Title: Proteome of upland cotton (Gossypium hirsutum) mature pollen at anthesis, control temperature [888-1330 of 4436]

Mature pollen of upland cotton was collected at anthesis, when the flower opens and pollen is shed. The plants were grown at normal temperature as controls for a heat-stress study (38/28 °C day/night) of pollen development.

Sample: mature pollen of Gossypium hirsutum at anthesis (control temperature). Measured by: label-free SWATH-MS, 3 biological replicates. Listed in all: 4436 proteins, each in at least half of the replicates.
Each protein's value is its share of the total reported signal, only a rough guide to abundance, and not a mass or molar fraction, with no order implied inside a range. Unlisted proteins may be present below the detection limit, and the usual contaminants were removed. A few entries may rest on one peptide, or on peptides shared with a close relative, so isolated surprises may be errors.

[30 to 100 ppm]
- A0A1U8HNK4
- A0A1U8HTI2
- A0A1U8I0U0
- A0A1U8I1Z3
- A0A1U8IKN9
- A0A1U8IPQ9
- A0A1U8J6E7
- A0A1U8J9T6
- A0A1U8JBY0
- A0A1U8JJI0
- A0A1U8KBF7
- A0A1U8KBU2
- A0A1U8KEC7
- A0A1U8KEQ7
- A0A1U8KYQ0
- A0A1U8KZD2
- A0A1U8L0A2
- A0A1U8LGR4
- A0A1U8LK93
- A0A1U8LPB7
- A0A1U8LSQ1
- A0A1U8LU39
- A0A1U8LUK3
- A0A1U8M9H7
- A0A1U8MSC4
- A0A1U8MSU2
- A0A1U8MT87
- A0A1U8MVA2
- A0A1U8MVW5
- A0A1U8N8M7
- A0A1U8NFU0
- A0A1U8NH64
- A0A1U8NH92
- A0A1U8NIY7
- A0A1U8NJ39
- A0A1U8NKG7
- A0A1U8NKP2
- A0A1U8NTK1
- A0A1U8P1T2
- A0A1U8P249
- A0A1U8P2E6
- A0A1U8P7R5
- A0A1U8PC43
- A0A1U8PD59
- A0A1U8PSY3
- accD (Acetyl-coenzyme A carboxylase carboxyl transferase subunit beta, chloroplastic)
- ACS2 (Long-chain-fatty-acid--CoA ligase)
- AHAS (Acetolactate synthase)
- atpA (ATP synthase subunit alpha, chloroplastic)
- CSD3s (Superoxide dismutase [Cu-Zn])
- DET3 (V-type proton ATPase subunit C)
- GASL6 (GA-stimulated transcript-like protein 6)
- GhCAP (Adenylyl cyclase-associated protein)
- I1T4R2 (Sucrose synthase)
- LOC107885929 (THO complex subunit 4A)
- LOC107886061 (Acyl-coenzyme A oxidase)
- LOC107886428 (Nuclear transport factor 2B isoform X1)
- LOC107886464 (Mitochondrial import receptor subunit TOM20)
- LOC107886475 (ATP citrate synthase)
- LOC107886601 (MLP-like protein 423)
- LOC107886685 (Mg-protoporphyrin IX chelatase)
- LOC107886901 (Alanine--tRNA ligase)
- LOC107887161 (3,4-dihydroxy-2-butanone kinase isoform X1)
- LOC107887285 (Protein-L-isoaspartate O-methyltransferase)
- LOC107887362 (Probable leucine-rich repeat receptor-like protein kinase At1g35710)
- LOC107887632 (Acyl-CoA-binding domain-containing protein 4)
- LOC107888160 (Outer envelope pore protein 24B, chloroplastic isoform X2)
- LOC107888373 (Proteasome subunit beta)
- LOC107888546 (Probable mitochondrial-processing peptidase subunit beta, mitochondrial)
- LOC107888858 (Sulfite oxidase)
- LOC107888900 (60S ribosomal protein L14-2)
- LOC107889178 (N-carbamoylputrescine amidase)
- LOC107889230 (DnaJ protein homolog)
- LOC107889483 (Fatty acyl-CoA reductase)
- LOC107889725 (Protein CANDIDATE G-PROTEIN COUPLED RECEPTOR 7)
- LOC107890499 (Methylenetetrahydrofolate reductase)
- LOC107890513 (peptidylprolyl isomerase)
- LOC107890952 (Acyl-coenzyme A oxidase 4, peroxisomal)
- LOC107891063 (Uncharacterized protein At5g02240)
- LOC107891252 (Riboflavin synthase isoform X3)
- LOC107891263 (CDK5RAP3-like protein isoform X2)
- LOC107891492 (Isovaleryl-CoA dehydrogenase, mitochondrial)
- LOC107891656 (Lactoylglutathione lyase)
- LOC107891680 (Beta-glucosidase BoGH3B)
- LOC107891860 (protein-synthesizing GTPase)
- LOC107891918 (Universal stress protein PHOS34)
- LOC107892352 (3'(2'),5'-bisphosphate nucleotidase)
- LOC107892361 (Mitochondrial outer membrane protein porin of 34 kDa)
- LOC107892381 (Probable mitochondrial-processing peptidase subunit beta, mitochondrial isoform X1)
- LOC107892814 (Uncharacterized protein At5g39570)
- LOC107893224 (PITH domain-containing protein At3g04780)
- LOC107893369 (Proteasome subunit alpha type)
- LOC107893403 (40S ribosomal protein S14-3)
- LOC107893487 (Proteasome subunit beta)
- LOC107894021 (Pyruvate kinase)
- LOC107894141 (L-arabinokinase)
- LOC107894240 (non-specific serine/threonine protein kinase)
- LOC107895083 (acetylglutamate kinase)
- LOC107895113 (FAM10 family protein At4g22670)
- LOC107895150 (CBS domain-containing protein CBSX3, mitochondrial)
- LOC107895238 (UTP--glucose-1-phosphate uridylyltransferase)
- LOC107895672 (glucan endo-1,3-beta-D-glucosidase)
- LOC107896231 (Chaperonin 60 subunit beta 2, chloroplastic isoform X1)
- LOC107896312 (Dihydrolipoamide acetyltransferase component of pyruvate dehydrogenase complex)
- LOC107896529 (Phospho-2-dehydro-3-deoxyheptonate aldolase)
- LOC107896771 (Stromal 70 kDa heat shock-related protein, chloroplastic)
- LOC107897037 (Histidinol dehydrogenase, chloroplastic)
- LOC107897078 (UPF0587 protein C1orf123 homolog)
- LOC107897149 (Sucrose-phosphate synthase)
- LOC107897176 (T-complex protein 1 subunit gamma)
- LOC107897183 (Malonate--CoA ligase)
- LOC107897244 (Heat shock 70 kDa protein 14)
- LOC107897277 (Signal recognition particle 54 kDa protein)
- LOC107897327 (Exocyst complex component SEC6)
- LOC107897355 (Phosphotransferase)
- LOC107898536 (Ubiquitin domain-containing protein DSK2a isoform X1)
- LOC107898826 (Heat shock cognate 70 kDa protein 2-like)
- LOC107898889 (3-isopropylmalate dehydratase)
- LOC107899167 (Flowering locus K homology domain isoform X2)
- LOC107899349 (Universal stress protein PHOS32)
- LOC107899369 (Transmembrane 9 superfamily member)
- LOC107899409 (Syntaxin-121)
- LOC107899512 (Threonine dehydratase)
- LOC107899582 (Importin subunit beta-1-like)
- LOC107900169 (Fasciclin-like arabinogalactan protein 14)
- LOC107900253 (Aspartic proteinase 36)
- LOC107900603 (aldehyde dehydrogenase (NAD(+)))
- LOC107901226 (Phosphatidylinositol/phosphatidylcholine transfer protein SFH12 isoform X2)
- LOC107901415 (Long chain acyl-CoA synthetase 9, chloroplastic)
- LOC107901495 (PITH domain-containing protein 1)
- LOC107901644 (protein-serine/threonine phosphatase)
- LOC107903476 (GrpE protein homolog)
- LOC107903821 (Eukaryotic translation initiation factor 3 subunit H)
- LOC107903902 (Signal recognition particle subunit SRP72)
- LOC107904383 (Prefoldin subunit 1)
- LOC107904465 (Long-chain-fatty-acid--CoA ligase)
- LOC107904512 (Luminal-binding protein 5)
- LOC107904686 (ERAD-associated E3 ubiquitin-protein ligase component HRD3A)
- LOC107904952 (7-methyl-GTP pyrophosphatase isoform X1)
- LOC107905244 (Peptidyl-prolyl cis-trans isomerase)
- LOC107905293 (DnaJ protein P58IPK homolog)
- LOC107905398 (Pathogenesis-related thaumatin-like protein 3.5)
- LOC107905678 (Plastid-lipid-associated protein, chloroplastic)
- LOC107906140 (RuBisCO large subunit-binding protein subunit beta, chloroplastic)
- LOC107906197 (60S ribosomal protein L30)
- LOC107906203 (Protein argonaute 4)
- LOC107906470 (ADP,ATP carrier protein)
- LOC107906851 (Aspartate aminotransferase)
- LOC107906952 (La protein 1)
- LOC107908127 (Acetate/butyrate--CoA ligase AAE7, peroxisomal)
- LOC107908697 (Complex III subunit 9)
- LOC107908864 (Thioredoxin domain-containing protein 9 homolog)
- LOC107909008 (5-oxoprolinase-like)
- LOC107909633 (aldehyde dehydrogenase (NAD(+)))
- LOC107909695 (Glutamate--glyoxylate aminotransferase 2)
- LOC107910005 (Long-chain-fatty-acid--CoA ligase)
- LOC107910233 (Uncharacterized protein LOC107910233 isoform X1)
- LOC107910342 (Serine hydroxymethyltransferase)
- LOC107910378 (Proteasome subunit beta)
- LOC107911343 (beta-ketoacyl-[acyl-carrier-protein] synthase I)
- LOC107911638 (Annexin)
- LOC107911653 (LOW QUALITY PROTEIN: developmentally-regulated G-protein 3)
- LOC107912119 (Small ribosomal subunit protein uS5)
- LOC107912382 (Uncharacterized protein LOC107912382 isoform X1)
- LOC107912538 (peptidylprolyl isomerase)
- LOC107912651 (coproporphyrinogen oxidase)
- LOC107912719 (Ultraviolet-B receptor UVR8)
- LOC107913096 (Vicilin-like seed storage protein At2g18540)
- LOC107913432 (Gamma carbonic anhydrase-like 1, mitochondrial)
- LOC107913657 (Acyl-coenzyme A oxidase)
- LOC107913790 (Calcyclin-binding protein)
- LOC107913812 (ATP phosphoribosyltransferase)
- LOC107913825 (Plasma membrane ATPase)
- LOC107913902 (Golgin candidate 5-like)
- LOC107913935 (Coatomer subunit beta')
- LOC107914032 (Arginase 1, mitochondrial)
- LOC107914252 (protein-serine/threonine phosphatase)
- LOC107914378 (alanine--glyoxylate transaminase)
- LOC107914458 (T-complex protein 1 subunit gamma)
- LOC107914526 (Vacuolar-sorting receptor 1 isoform X2)
- LOC107914565 (Mitochondrial Rho GTPase)
- LOC107914587 (T-complex protein 1 subunit alpha)
- LOC107914639 (RAN GTPase-activating protein 1)
- LOC107914737 (Glycine-rich RNA-binding protein 2, mitochondrial)
- LOC107915288 (Pectinesterase inhibitor domain-containing protein)
- LOC107915457 (40S ribosomal protein S27)
- LOC107916081 (ATP synthase subunit delta', mitochondrial)
- LOC107916256 (Protein transport protein SEC23)
- LOC107916277 (Two-component response regulator ARR17)
- LOC107916292 (Aminoacyl tRNA synthase complex-interacting multifunctional protein 1 isoform X1)
- LOC107916439 (Uncharacterized protein isoform X2)
- LOC107916686 (Plastidic glucose transporter 4-like isoform X1)
- LOC107917632 (Polcalcin Ole e 3-like)
- LOC107917648 (Dirigent protein)
- LOC107917884 (Nuclear-pore anchor isoform X2)
- LOC107917934 (argininosuccinate lyase)
- LOC107917939 (Beta-hexosaminidase)
- LOC107917952 (Tubulin beta chain)
- LOC107918076 (Cysteine proteinase RD21A)
- LOC107918405 (Indole-3-acetic acid-amido synthetase GH3.17)
- LOC107918475 (LOW QUALITY PROTEIN: SNF1-related protein kinase regulatory subunit gamma-1-like)
- LOC107918537 (40S ribosomal protein S24)
- LOC107919478 (LOW QUALITY PROTEIN: heat shock cognate protein 80)
- LOC107919948 (Probable manganese-transporting ATPase PDR2)
- LOC107920151 (Alpha-xylosidase 1)
- LOC107920188 (Transmembrane emp24 domain-containing protein p24delta9)
- LOC107920466 (Uncharacterized protein At1g32220, chloroplastic)
- LOC107920535 (DUF6817 domain-containing protein)
- LOC107920609 (Leucine aminopeptidase 2, chloroplastic isoform X1)
- LOC107920740 (ACT domain-containing protein ACR)
- LOC107920787 (ATP-dependent Clp protease proteolytic subunit)
- LOC107921287 (inorganic diphosphatase)
- LOC107922043 (Transmembrane emp24 domain-containing protein p24beta2)
- LOC107922371 (ADP-ribosylation factor)
- LOC107922523 (Outer envelope pore protein 16-3, chloroplastic/mitochondrial)
- LOC107922638 (14-3-3-like protein)
- LOC107922820 (Protein GET1 isoform X3)
- LOC107922844 (Probable methyltransferase PMT27 isoform X1)
- LOC107922907 (Bet1-like SNARE 1-1 isoform X2)
- LOC107923442 (Chlorophyll a-b binding protein, chloroplastic)
- LOC107923656 (Late embryogenesis abundant protein 3)
- LOC107923704 (Mitochondrial phosphate carrier protein 3, mitochondrial)
- LOC107924125 (DnaJ protein ERDJ3B)
- LOC107924128 (60S ribosomal protein L14-2)
- LOC107924246 (Protein disulfide-isomerase)
- LOC107924314 (dihydroorotase)
- LOC107924335 (Imidazole glycerol phosphate synthase hisHF)
- LOC107924349 (Peptidyl-prolyl cis-trans isomerase)
- LOC107924386 (Target of Myb protein 1-like)
- LOC107924412 (Cysteine synthase)
- LOC107924433 (glutathione transferase)
- LOC107924599 (Dolichyl-diphosphooligosaccharide--protein glycosyltransferase subunit 2)
- LOC107924606 (Glyceraldehyde-3-phosphate dehydrogenase)
- LOC107924906 (NAD(P)H dehydrogenase (quinone))
- LOC107925141 (Apoptosis inhibitor 5-like protein API5)
- LOC107925160 (Polyadenylate-binding protein RBP45 isoform X1)
- LOC107925245 (Ras-related protein RABA1f)
- LOC107925548 (60S acidic ribosomal protein P2A)
- LOC107925701 (cysteine-S-conjugate beta-lyase)
- LOC107926183 (Subtilisin-like protease SBT5.4 isoform X1)
- LOC107926228 (V-type proton ATPase subunit S1/VOA1 transmembrane domain-containing protein)
- LOC107926276 (Polyadenylate-binding protein RBP45C)
- LOC107926297 (Non-haem dioxygenase N-terminal domain-containing protein)
- LOC107926533 (dihydrolipoyl dehydrogenase)
- LOC107926851 (DnaJ protein ERDJ3B)
- LOC107927003 (UDP-glucose 4-epimerase)
- LOC107927269 (60S ribosomal protein L18-2)
- LOC107927792 (Endo-1,31,4-beta-D-glucanase isoform X1)
- LOC107927996 (Translocon-associated protein subunit alpha)
- LOC107927999 (SH3 domain-containing protein 2 isoform X2)
- LOC107928203 (60S acidic ribosomal protein P2A)
- LOC107928242 ((S)-ureidoglycine aminohydrolase cupin domain-containing protein)
- LOC107928399 (2,4-dienoyl-CoA reductase [(3E)-enoyl-CoA-producing])
- LOC107928530 (Pyruvate kinase)
- LOC107928685 (NADH dehydrogenase [ubiquinone] flavoprotein 1, mitochondrial)
- LOC107928784 (V-type proton ATPase subunit a)
- LOC107929172 (Transmembrane emp24 domain-containing protein p24beta3)
- LOC107929468 (Mitochondrial import inner membrane translocase subunit)
- LOC107930114 (ATP-dependent Clp protease proteolytic subunit)
- LOC107930391 (Nuclear mitotic apparatus protein 1 isoform X1)
- LOC107930396 (Inositol-1-monophosphatase)
- LOC107930742 (Probable prefoldin subunit 2)
- LOC107930823 (aspartate--tRNA ligase)
- LOC107930926 (Long-chain-fatty-acid--CoA ligase)
- LOC107931298 (FAM10 family protein At4g22670 isoform X2)
- LOC107932069 (dolichyl-diphosphooligosaccharide--protein glycotransferase)
- LOC107932267 (Saposin B-type domain-containing protein)
- LOC107932396 (Serine/threonine-protein phosphatase 2A 65 kDa regulatory subunit A beta isoform-like)
- LOC107932487 (Ferredoxin)
- LOC107932523 (Uncharacterized protein At2g27730, mitochondrial)
- LOC107932790 (Lactoylglutathione lyase)
- LOC107932862 (oligopeptidase A)
- LOC107933037 (Uncharacterized protein YwkD)
- LOC107933089 (ATP-dependent zinc metalloprotease FTSH 2, chloroplastic)
- LOC107933098 (Stress-induced-phosphoprotein 1)
- LOC107933119 (Peptidyl-prolyl cis-trans isomerase)
- LOC107933427 (Ubiquitin thioesterase OTU)
- LOC107933484 (Conserved oligomeric Golgi complex subunit 7)
- LOC107933820 (ADP-glucose phosphorylase)
- LOC107934105 (40S ribosomal protein S16-like)
- LOC107934140 (Zinc finger protein-like 1)
- LOC107934172 (Deaminated glutathione amidase, chloroplastic/cytosolic)
- LOC107934292 (phosphoglycolate phosphatase)
- LOC107934324 (mitochondrial processing peptidase)
- LOC107934430 (Glycine-rich RNA-binding protein 2, mitochondrial)
- LOC107934980 (Eukaryotic translation initiation factor 3 subunit F)
- LOC107935259 (phosphoenolpyruvate carboxykinase (ATP))
- LOC107935464 (60S ribosomal protein L35a-1)
- LOC107935941 (Alpha-1,4 glucan phosphorylase)
- LOC107936049 (Heat shock 70 kDa protein)
- LOC107936159 (GLABROUS1 enhancer-binding protein-like)
- LOC107936325 (Glutaredoxin-dependent peroxiredoxin)
- LOC107936421 (Eukaryotic translation initiation factor 2 subunit alpha homolog)
- LOC107936427 (Hydroxymethylglutaryl-CoA synthase)
- LOC107936549 (Phosphatidylinositol/phosphatidylcholine transfer protein SFH12 isoform X2)
- LOC107937081 (DnaJ protein ERDJ3A)
- LOC107937287 (ESCRT-related protein CHMP1B)
- LOC107937498 (Nucleolar protein 10)
- LOC107937568 (CCT-beta)
- LOC107938139 (Tubulin beta chain)
- LOC107938153 (D-3-phosphoglycerate dehydrogenase)
- LOC107938614 (Inosine-5'-monophosphate dehydrogenase)
- LOC107939013 (alcohol dehydrogenase)
- LOC107939201 (Sodium/calcium exchanger NCL)
- LOC107939206 (Uncharacterized protein isoform X2)
- LOC107939290 (Peroxisomal membrane protein PEX14)
- LOC107939885 (Probable enoyl-CoA hydratase 2, mitochondrial isoform X1)
- LOC107939903 (Ubiquitin carboxyl-terminal hydrolase)
- LOC107940155 (Programmed cell death protein 4)
- LOC107940778 (Calmodulin)
- LOC107940870 (NAD(P)H dehydrogenase (quinone))
- LOC107940975 (COP9 signalosome complex subunit 8)
- LOC107941033 (Mitochondrial pyruvate carrier)
- LOC107941169 (Coatomer subunit epsilon)
- LOC107941263 (UDP-glucuronate decarboxylase)
- LOC107941271 (SNU114 homolog)
- LOC107941273 (Ribosomal protein)
- LOC107941400 (UPF0603 protein At1g54780, chloroplastic)
- LOC107941612 (sulfate adenylyltransferase)
- LOC107941819 (Elongation factor P isoform X1)
- LOC107941899 (Casein kinase II subunit alpha)
- LOC107941913 (Peroxisomal and mitochondrial division factor 2)
- LOC107942044 (Probable 2-oxoglutarate-dependent dioxygenase AOP1 isoform X3)
- LOC107942434 (Glucose-1-phosphate adenylyltransferase)
- LOC107942449 (Protein TOC75-3, chloroplastic)
- LOC107942778 (NADH dehydrogenase [ubiquinone] 1 beta subcomplex subunit 7)
- LOC107942921 (60S ribosomal protein L13a-4)
- LOC107943081 (phenylalanine--tRNA ligase)
- LOC107943176 (Protein argonaute 4-like)
- LOC107943185 (Serine/threonine-protein phosphatase 2A 65 kDa regulatory subunit A beta isoform)
- LOC107943288 (RNA helicase)
- LOC107943319 (Glucose-6-phosphate isomerase)
- LOC107943321 (Universal stress protein Sll1388)
- LOC107943593 (Eukaryotic translation initiation factor 3 subunit G)
- LOC107943654 (Glycerol-3-phosphate dehydrogenase)
- LOC107943926 (O-fucosyltransferase family protein)
- LOC107943991 (LOW QUALITY PROTEIN: probable aldo-keto reductase 1)
- LOC107944132 (Glucose-1-phosphate adenylyltransferase)
- LOC107944187 (Cell division cycle protein 48 homolog)
- LOC107944500 (adenine phosphoribosyltransferase)
- LOC107945122 (Proline iminopeptidase)
- LOC107945152 (ATP-dependent Clp protease proteolytic subunit)
- LOC107945161 (Phospholipase A-2-activating protein)
- LOC107945287 (allantoate deiminase)
- LOC107945333 (cysteine desulfurase)
- LOC107945558 (Palmitoyl-protein thioesterase 1)
- LOC107945666 (Xaa-Pro aminopeptidase)
- LOC107945797 (3-dehydroquinate synthase)
- LOC107945930 (Probable inactive purple acid phosphatase 29)
- LOC107946337 (Aconitate hydratase)
- LOC107946874 (E2 ubiquitin-conjugating enzyme)
- LOC107946921 (pyruvate decarboxylase)
- LOC107946968 (ATP-dependent Clp protease proteolytic subunit)
- LOC107947024 (cysteine--tRNA ligase)
- LOC107947184 (Nascent polypeptide-associated complex subunit alpha-like protein 2)
- LOC107947528 (Cytochrome P450 703A2)
- LOC107948536 (V-type proton ATPase subunit C)
- LOC107948544 (Fructose-bisphosphate aldolase)
- LOC107948607 (cAMP-regulated phosphoprotein 19-related protein)
- LOC107948962 (glutathione transferase)
- LOC107949052 (Succinate dehydrogenase subunit 6, mitochondrial)
- LOC107949064 (Protein transport protein Sec61 subunit beta)
- LOC107949106 (26S proteasome regulatory subunit RPN10)
- LOC107949108 (Pre-mRNA-splicing factor SYF2)
- LOC107949226 (Cellulose synthase-like protein D4 isoform X2)
- LOC107949661 (Co-chaperone protein p23)
- LOC107949754 (non-specific serine/threonine protein kinase)
- LOC107949818 (Geranylgeranyl diphosphate reductase, chloroplastic)
- LOC107949839 (Delta-1-pyrroline-5-carboxylate dehydrogenase 12A1, mitochondrial)
- LOC107949894 (Pectinesterase)
- LOC107950209 (Acyl-coenzyme A thioesterase 13)
- LOC107950511 (Malate dehydrogenase)
- LOC107950547 (Protein EXORDIUM-like 6)
- LOC107950672 (ATP synthase subunit g, mitochondrial-like)
- LOC107950992 (RNA polymerase II degradation factor 1)
- LOC107951002 (Acyl-[acyl-carrier-protein] desaturase)
- LOC107951042 (Conserved oligomeric Golgi complex subunit 4)
- LOC107951353 (phosphoglycerate mutase (2,3-diphosphoglycerate-independent))
- LOC107951495 (Sedoheptulose-1,7-bisphosphatase, chloroplastic)
- LOC107951697 (ATP-dependent 6-phosphofructokinase)
- LOC107951835 (ER membrane protein complex subunit 10)
- LOC107951869 (Serine-threonine kinase receptor-associated protein)
- LOC107952833 (Activator of 90 kDa heat shock protein ATPase homolog)
- LOC107952883 (Succinate--CoA ligase [ADP-forming] subunit beta, mitochondrial)
- LOC107952893 (Dolichyl-diphosphooligosaccharide--protein glycosyltransferase subunit 2)
- LOC107952913 (histidine--tRNA ligase)
- LOC107952954 (Dynamin-related protein 1B isoform X1)
- LOC107953422 (Transmembrane 9 superfamily member)
- LOC107953580 (glutamate-1-semialdehyde 2,1-aminomutase)
- LOC107953747 (Stromal cell-derived factor 2-like protein)
- LOC107953791 (Signal recognition particle receptor subunit alpha-like)
- LOC107953834 (Aspartate aminotransferase)
- LOC107953877 (NADH dehydrogenase [ubiquinone] iron-sulfur protein 7, mitochondrial)
- LOC107953903 (Omega-amidase, chloroplastic)
- LOC107953938 (N6-adenosine-methyltransferase non-catalytic subunit MTB)
- LOC107953985 (Chloroplast envelope quinone oxidoreductase homolog)
- LOC107954030 (Heterogeneous nuclear ribonucleoprotein 1)
- LOC107954150 (Probable N-acetyl-gamma-glutamyl-phosphate reductase, chloroplastic)
- LOC107954570 (transketolase)
- LOC107954715 (Pyruvate kinase)
- LOC107954732 (Ras-related protein RABB1c-like)
- LOC107954838 (6-phosphogluconate dehydrogenase, decarboxylating)
- LOC107956342 (Auxin-induced in root cultures protein 12)
- LOC107957074 (Protein BLISTER isoform X2)
- LOC107957264 (COP9 signalosome complex subunit 1 isoform X1)
- LOC107957476 (non-specific serine/threonine protein kinase)
- LOC107957569 (COP9 signalosome complex subunit 4)
- LOC107957852 (Phosphoglycerate mutase-like protein 1)
- LOC107958005 (ATP-dependent zinc metalloprotease FTSH 10, mitochondrial isoform X1)
- LOC107958044 (26S proteasome non-ATPase regulatory subunit 7 homolog A)
- LOC107958058 (DnaJ homolog subfamily B member 13)
- LOC107958226 (Tubulin beta chain)
- LOC107958403 (RNA helicase)
- LOC107958427 (Serine/threonine-protein phosphatase 2A 55 kDa regulatory subunit B)
- LOC107958451 (Uncharacterized protein At2g39795, mitochondrial)
- LOC107958611 (Mitochondrial outer membrane protein porin of 34 kDa)
- LOC107959328 (Selenoprotein O)
- LOC107959339 (Macro domain-containing protein VPA0103)
- LOC107959510 (Dual specificity protein phosphatase 4)
- LOC107959636 (N-acetyl-D-glucosamine kinase)
- LOC107959805 (procollagen-proline 4-dioxygenase)
- LOC107960076 (Uncharacterized protein At4g28440)
- LOC107960080 (Mitochondrial outer membrane protein porin of 36 kDa)
- LOC107960269 (Hydrolase C777.06c)
- LOC107961423 (40S ribosomal protein S8)
- LOC107961710 (peptidylprolyl isomerase)
- LOC107961761 (Fasciclin-like arabinogalactan protein 3)
- LOC107961812 (SH3 domain-containing protein 3 isoform X2)
- LOC107961929 (ATP-dependent Clp protease proteolytic subunit)
- LOC107962385 (Acetyl-coenzyme A synthetase)
- LOC107962490 (Ubiquitin-fold modifier 1)
- LOC107962579 (Purple acid phosphatase)
- LOC107962630 (NADH-cytochrome b5 reductase)
- LOC107962719 (Probable 3-hydroxyisobutyrate dehydrogenase-like 1, mitochondrial)
- LOC107962788 (Eukaryotic translation initiation factor 3 subunit I)
- LOC107962973 (Glutathione peroxidase)
- LOC107963675 (Serine-rich adhesin for platelets)
- LOC121202986 (Naringenin,2-oxoglutarate 3-dioxygenase)
- PK1 (non-specific serine/threonine protein kinase)
- Q39797 (G.hirsutum (cotton) storage protein (late embryogenesis abundant))
- RHM2 (UDP-glucose 4,6-dehydratase)
- rpl28 (Putative ribosomal protein L28)
- vacInv2 (beta-fructofuranosidase)